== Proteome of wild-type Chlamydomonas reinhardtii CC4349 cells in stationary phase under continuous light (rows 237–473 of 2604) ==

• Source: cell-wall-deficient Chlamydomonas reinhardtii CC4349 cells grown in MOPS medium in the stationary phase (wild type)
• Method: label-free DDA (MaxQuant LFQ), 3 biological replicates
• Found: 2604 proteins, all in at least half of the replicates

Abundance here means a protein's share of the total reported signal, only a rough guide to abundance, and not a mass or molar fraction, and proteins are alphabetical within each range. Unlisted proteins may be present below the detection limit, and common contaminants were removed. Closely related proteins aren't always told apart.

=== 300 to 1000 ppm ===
• ARL3, ADP-ribosylation factor-like protein 3
• ATPD, ATP synthase delta chain, chloroplastic
• CHLRE_01g000350v5, FAD-binding FR-type domain-containing protein
• CHLRE_01g001100v5, Uncharacterized protein
• CHLRE_01g004300v5, Asparagine synthetase [glutamine-hydrolyzing]
• CHLRE_01g004500v5, Aconitase/3-isopropylmalate dehydratase large subunit alpha/beta/alpha domain-containing protein
• CHLRE_01g006950v5, Fructose-bisphosphate aldolase
• CHLRE_01g009350v5, Agmatine deiminase
• CHLRE_01g012450v5, HECT-type E3 ubiquitin transferase
• CHLRE_01g015000v5, acetylglutamate kinase
• CHLRE_01g016514v5, Dihydrolipoyl dehydrogenase
• CHLRE_01g019250v5, NAD-dependent epimerase/dehydratase domain-containing protein
• CHLRE_01g020918v5, Peptidase M16C associated domain-containing protein
• CHLRE_01g026550v5, T-complex protein 1 subunit eta
• CHLRE_01g034400v5, 6-phosphogluconolactonase
• CHLRE_01g040000v5, Uncharacterized protein
• CHLRE_01g044600v5, SMP-LTD domain-containing protein
• CHLRE_01g045550v5, Sugar phosphate transporter domain-containing protein
• CHLRE_01g048950v5, Uridine 5'-monophosphate synthase
• CHLRE_01g051500v5, Uncharacterized protein
• CHLRE_01g055453v5, ACT domain-containing protein
• CHLRE_02g083800v5, NAD(P)-binding domain-containing protein
• CHLRE_02g088850v5, 6,7-dimethyl-8-ribityllumazine synthase
• CHLRE_02g089100v5, Coatomer subunit delta
• CHLRE_02g090850v5, Clp R domain-containing protein
• CHLRE_02g091100v5, Ribosomal protein L15
• CHLRE_02g092400v5, NTF2 domain-containing protein
• CHLRE_02g092900v5, GMP synthase [glutamine-hydrolyzing]
• CHLRE_02g097400v5, Eukaryotic translation initiation factor 5A
• CHLRE_02g104900v5, Obg-like ATPase 1
• CHLRE_02g106600v5, Small ribosomal subunit protein eS19
• CHLRE_02g108850v5, Large ribosomal subunit protein bL17c
• CHLRE_02g118500v5, Coatomer subunit beta'
• CHLRE_02g141400v5, phosphoenolpyruvate carboxykinase (ATP)
• CHLRE_02g142146v5, NmrA-like domain-containing protein
• CHLRE_02g142206v5, Uncharacterized protein
• CHLRE_02g142687v5, ADP-ribosylation factor
• CHLRE_02g143250v5, Isopropylmalate dehydrogenase-like domain-containing protein
• CHLRE_02g147900v5, Pyruvate kinase
• CHLRE_03g143887v5, arginine--tRNA ligase
• CHLRE_03g144627v5, plant cystathionine gamma-synthase
• CHLRE_03g156750v5, T-complex protein 1 subunit epsilon
• CHLRE_03g160500v5, Lysine--tRNA ligase
• CHLRE_03g164000v5, Uncharacterized protein
• CHLRE_03g166050v5, Uncharacterized protein
• CHLRE_03g168450v5, CCT-theta
• CHLRE_03g169400v5, UDP-glucuronate decarboxylase
• CHLRE_03g172950v5, Uncharacterized protein
• CHLRE_03g182050v5, Long-chain-fatty-acid--CoA ligase
• CHLRE_03g193750v5, Aminomethyltransferase
• CHLRE_03g193800v5, asparagine--tRNA ligase
• CHLRE_03g194200v5, pyruvate dehydrogenase (acetyl-transferring)
• CHLRE_03g194350v5, Proton pump-interactor 1
• CHLRE_03g197500v5, EF-hand domain-containing protein
• CHLRE_03g198850v5, PsbP C-terminal domain-containing protein
• CHLRE_03g200250v5, Uncharacterized protein
• CHLRE_03g203850v5, sulfate adenylyltransferase
• CHLRE_04g211800v5, Uncharacterized protein
• CHLRE_04g214500v5, Isocitrate dehydrogenase [NADP]
• CHLRE_04g217550v5, Eukaryotic translation initiation factor 3 subunit C
• CHLRE_04g217921v5, Coatomer subunit beta
• CHLRE_04g223850v5, RNA helicase
• CHLRE_05g233050v5, Uncharacterized protein
• CHLRE_05g233900v5, Plant heme peroxidase family profile domain-containing protein
• CHLRE_05g234637v5, Uncharacterized protein
• CHLRE_05g234638v5, amidophosphoribosyltransferase
• CHLRE_05g237450v5, Sigma 54 modulation/S30EA ribosomal protein C-terminal domain-containing protein
• CHLRE_05g242300v5, Eukaryotic translation initiation factor 3 subunit 7
• CHLRE_05g242350v5, P-type Ca(2+) transporter
• CHLRE_05g243800v5, Uncharacterized protein
• CHLRE_05g245900v5, Branched-chain-amino-acid aminotransferase
• CHLRE_05g245950v5, Dynamin-related GTPase
• CHLRE_06g250300v5, Cytoplasmic dynein 2 heavy chain 1
• CHLRE_06g259150v5, Elongation factor Tu
• CHLRE_06g261450v5, Uncharacterized protein
• CHLRE_06g264350v5, Uncharacterized protein
• CHLRE_06g265800v5, Large ribosomal subunit protein bL28c
• CHLRE_06g272850v5, Uncharacterized protein
• CHLRE_06g273300v5, threonine--tRNA ligase
• CHLRE_06g273600v5, Uncharacterized protein
• CHLRE_06g273700v5, Photosystem II stability/assembly factor
• CHLRE_06g278125v5, Uncharacterized protein
• CHLRE_06g278135v5, Ribosomal protein L21
• CHLRE_06g282000v5, starch synthase
• CHLRE_06g284900v5, Peptidyl-prolyl cis-trans isomerase
• CHLRE_06g288700v5, D-lactate dehydrogenase (cytochrome)
• CHLRE_06g289550v5, Uncharacterized protein
• CHLRE_06g293950v5, Serine hydroxymethyltransferase
• CHLRE_06g300700v5, NAD(P)-binding domain-containing protein
• CHLRE_06g308950v5, Reticulon-like protein
• CHLRE_06g310750v5, Coatomer subunit gamma
• CHLRE_07g318750v5, Phosphoribosylformylglycinamidine cyclo-ligase
• CHLRE_07g321750v5, Uncharacterized protein
• CHLRE_07g321800v5, Uncharacterized protein
• CHLRE_07g325400v5, 3-isopropylmalate dehydrogenase
• CHLRE_07g332300v5, Uncharacterized protein
• CHLRE_07g340200v5, Uncharacterized protein
• CHLRE_07g343700v5, dihydrolipoyllysine-residue succinyltransferase
• CHLRE_07g349200v5, Uncharacterized protein
• CHLRE_07g357350v5, Nitrogen regulatory protein PII
• CHLRE_08g358556v5, Uncharacterized protein
• CHLRE_08g358562v5, 20 kDa chaperonin, chloroplastic
• CHLRE_08g360900v5, Uncharacterized protein
• CHLRE_08g362450v5, Alpha-amylase
• CHLRE_08g365692v5, Uncharacterized protein
• CHLRE_08g382500v5, 40S ribosomal protein S25
• CHLRE_09g386400v5, E1 ubiquitin-activating enzyme
• CHLRE_09g386735v5, Acetyltransferase component of pyruvate dehydrogenase complex
• CHLRE_09g386758v5, Acetolactate synthase
• CHLRE_09g388467v5, Guanosine nucleotide diphosphate dissociation inhibitor
• CHLRE_09g390763v5, Uncharacterized protein
• CHLRE_09g391097v5, Large ribosomal subunit protein eL24-related N-terminal domain-containing protein
• CHLRE_09g393200v5, Uncharacterized protein
• CHLRE_09g393358v5, Hyaluronan/mRNA-binding protein domain-containing protein
• CHLRE_09g393765v5, LysM domain-containing protein
• CHLRE_09g396252v5, glutathione-disulfide reductase
• CHLRE_09g397200v5, Uncharacterized protein
• CHLRE_09g401886v5, Cytochrome c peroxidase, mitochondrial
• CHLRE_09g404000v5, Thylakoid lumenal 17.4 kDa protein, chloroplastic
• CHLRE_09g405850v5, NADH dehydrogenase subunit 7
• CHLRE_09g415950v5, Large ribosomal subunit protein uL6 alpha-beta domain-containing protein
• CHLRE_09g416150v5, Mitochondrial NADH:ubiquinone oxidoreductase 19 kDa subunit
• CHLRE_09g416350v5, Uncharacterized protein
• CHLRE_09g416750v5, CCT-beta
• CHLRE_09g417200v5, Uncharacterized protein
• CHLRE_10g427700v5, RNA helicase
• CHLRE_10g429100v5, proline--tRNA ligase
• CHLRE_10g430501v5, PB1 domain-containing protein
• CHLRE_10g433600v5, methylenetetrahydrofolate reductase (NADH)
• CHLRE_10g434450v5, Putative NADH:ubiquinone oxidoreductase 39 kDa subunit
• CHLRE_10g436550v5, Uncharacterized protein
• CHLRE_10g439000v5, ABC transporter domain-containing protein
• CHLRE_10g439100v5, T-complex protein 1 subunit alpha
• CHLRE_10g439850v5, Transmembrane 9 superfamily member
• CHLRE_10g440050v5, NAD-dependent epimerase/dehydratase domain-containing protein
• CHLRE_10g440450v5, Photosystem II reaction center Psb28 protein
• CHLRE_10g443250v5, T-complex protein 1 subunit gamma
• CHLRE_10g451900v5, threonine synthase
• CHLRE_10g451950v5, Aminotransferase class I/classII large domain-containing protein
• CHLRE_10g452450v5, Uncharacterized protein
• CHLRE_10g456100v5, NAD(P)H dehydrogenase (quinone)
• CHLRE_10g456200v5, 40S ribosomal protein S24
• CHLRE_10g459250v5, Uncharacterized protein
• CHLRE_11g467400v5, Uncharacterized protein
• CHLRE_11g467535v5, Uncharacterized protein
• CHLRE_11g468300v5, Uncharacterized protein
• CHLRE_11g477300v5, Phosphatase PP2A regulatory subunit A/Splicing factor 3B subunit 1-like HEAT repeat domain-containing protein
• CHLRE_11g478800v5, Uncharacterized protein
• CHLRE_11g479500v5, Large ribosomal subunit protein uL4c
• CHLRE_11g481126v5, Oxidoreductase FAD/NAD(P)-binding domain-containing protein
• CHLRE_12g484050v5, 60S ribosomal protein L36
• CHLRE_12g489700v5, ornithine carbamoyltransferase
• CHLRE_12g493950v5, Uncharacterized protein
• CHLRE_12g494450v5, 30S ribosomal protein S16, chloroplastic
• CHLRE_12g494750v5, Uncharacterized protein
• CHLRE_12g494850v5, adenylate kinase
• CHLRE_12g498250v5, Uncharacterized protein
• CHLRE_12g500150v5, Aldehyde dehydrogenase domain-containing protein
• CHLRE_12g505850v5, 20 kDa chaperonin, chloroplastic
• CHLRE_12g509050v5, PsbP C-terminal domain-containing protein
• CHLRE_12g512000v5, Golgi apparatus protein 1
• CHLRE_12g514500v5, Small ribosomal subunit protein uS17 N-terminal domain-containing protein
• CHLRE_12g514750v5, Citrate synthase
• CHLRE_12g519100v5, acetyl-CoA carboxytransferase
• CHLRE_12g528750v5, Uncharacterized protein
• CHLRE_12g530300v5, peptidylprolyl isomerase
• CHLRE_12g533550v5, Pyruvate kinase
• CHLRE_12g534800v5, Glycine cleavage system P protein
• CHLRE_12g535950v5, Uncharacterized protein
• CHLRE_12g537200v5, 2-oxoglutarate dehydrogenase, mitochondrial
• CHLRE_12g537581v5, MGS-like domain-containing protein
• CHLRE_12g556050v5, Large ribosomal subunit protein bL9c
• CHLRE_13g562850v5, Uncharacterized protein
• CHLRE_13g564250v5, Eukaryotic translation initiation factor 3 subunit A
• CHLRE_13g565450v5, Adenylosuccinate lyase
• CHLRE_13g565850v5, Coatomer subunit alpha
• CHLRE_13g566000v5, Formate--tetrahydrofolate ligase
• CHLRE_13g566650v5, Long-chain-fatty-acid--CoA ligase
• CHLRE_13g567450v5, Uncharacterized protein
• CHLRE_13g568900v5, Uncharacterized protein
• CHLRE_13g581600v5, Uncharacterized protein
• CHLRE_13g582800v5, ATP-grasp domain-containing protein
• CHLRE_14g612450v5, Large ribosomal subunit protein uL15/eL18 domain-containing protein
• CHLRE_14g612633v5, Pherophorin domain-containing protein
• CHLRE_14g614300v5, Inosine-5'-monophosphate dehydrogenase
• CHLRE_14g626900v5, Phosphomannomutase
• CHLRE_15g635600v5, NAC-A/B domain-containing protein
• CHLRE_15g635850v5, F-ATPase gamma subunit
• CHLRE_16g651550v5, Uncharacterized protein
• CHLRE_16g660150v5, Small ribosomal subunit protein uS10 domain-containing protein
• CHLRE_16g661050v5, Uncharacterized protein
• CHLRE_16g663900v5, Porphobilinogen deaminase, chloroplastic
• CHLRE_16g672750v5, K Homology domain-containing protein
• CHLRE_16g672800v5, mannose-1-phosphate guanylyltransferase
• CHLRE_16g675550v5, peptidylprolyl isomerase
• CHLRE_16g675650v5, methylmalonate-semialdehyde dehydrogenase (CoA acylating)
• CHLRE_16g677000v5, Uncharacterized protein
• CHLRE_16g677026v5, Pyruvate dehydrogenase E1 component subunit beta
• CHLRE_16g682300v5, 40S ribosomal protein S26
• CHLRE_16g690431v5, FAD-binding domain-containing protein
• CHLRE_16g691000v5, Elongation factor P
• CHLRE_16g694850v5, Arginine biosynthesis bifunctional protein ArgJ, chloroplastic
• CHLRE_16g696000v5, Uncharacterized protein
• CHLRE_17g703700v5, Succinate--CoA ligase [ADP-forming] subunit beta, mitochondrial
• CHLRE_17g705000v5, Uncharacterized protein
• CHLRE_17g715500v5, Thioredoxin domain-containing protein
• CHLRE_17g734200v5, Aminotransferase class I/classII large domain-containing protein
• CHLRE_17g734450v5, Uncharacterized protein
• CHLRE_17g734500v5, Uncharacterized protein
• CHLRE_17g734548v5, pyruvate, phosphate dikinase
• CHLRE_17g741850v5, RRM domain-containing protein
• CHLRE_43g760497v5, Clp R domain-containing protein
• Cre01.g049500.t1.2
• Cre02.g073550.t1.2
• Cre02.g087700.t1.2
• Cre04.g229300.t1.1
• Cre06.g252650.t1.2
• Cre06.g272900.t1.2
• Cre06.g278163.t1.1
• Cre06.g309100.t1.2
• Cre09.g387171.t2.1
• Cre09.g394750.t1.2
• Cre10.g425900.t1.2
• Cre10.g435800.t1.2
• Cre10.g452800.t1.2
• Cre11.g467573.t1.1
• Cre12.g483700.t2.1
• Cre12.g509650.t1.2
• Cre13.g605150.t1.2
• Cre16.g664550.t1.2
• CYC1, Cytochrome c
• FAP, Fatty acid photodecarboxylase, chloroplastic
• PHOT, Phototropin
• PORA, Protochlorophyllide reductase, chloroplastic
• Ppc1, Phosphoenolpyruvate carboxylase 1
• Q9STD3, Calreticulin
• THI1, Thiamine thiazole synthase, chloroplastic